# ATXN2 – Ataxin 2, Gallus gallus

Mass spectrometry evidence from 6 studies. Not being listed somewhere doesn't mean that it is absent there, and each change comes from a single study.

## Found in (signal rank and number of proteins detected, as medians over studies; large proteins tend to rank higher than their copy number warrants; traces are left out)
- DT40 cells; rank 850 of 5100 (2 studies, 670 to 1000)
- embryonic fibroblasts; rank 610 of 2300 (1 study)
- brain; rank 1500 of 6300 (1 study)
- skeletal muscle; rank 680 of 1000 (1 study)
- liver; rank 2800 of 5300 (1 study)

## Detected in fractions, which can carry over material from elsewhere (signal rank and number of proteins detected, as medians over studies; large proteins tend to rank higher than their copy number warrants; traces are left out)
- DT40 cells, chromatin; rank 860 of 4200 (1 study)